# RBKS, Ribokinase in Canis lupus

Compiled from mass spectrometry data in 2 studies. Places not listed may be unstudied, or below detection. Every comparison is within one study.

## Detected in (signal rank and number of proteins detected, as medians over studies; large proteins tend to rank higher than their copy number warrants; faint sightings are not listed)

- MDCK cells (Canis lupus familiaris with Influenza A virus) [no. 890 of 1300 (1 study)]
- SI-6 cells (Canis lupus familiaris with Influenza A virus) [no. 920 of 1300 (1 study)]

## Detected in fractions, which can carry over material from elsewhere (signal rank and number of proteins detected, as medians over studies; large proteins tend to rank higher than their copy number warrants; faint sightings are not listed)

- ileum, mucus [no. 710 of 3100 (1 study)]
- proximal colon, mucus [no. 810 of 3200 (1 study)]
- distal colon, mucus [no. 860 of 3600 (1 study)]
- cecum, mucus [no. 800 of 2700 (1 study)]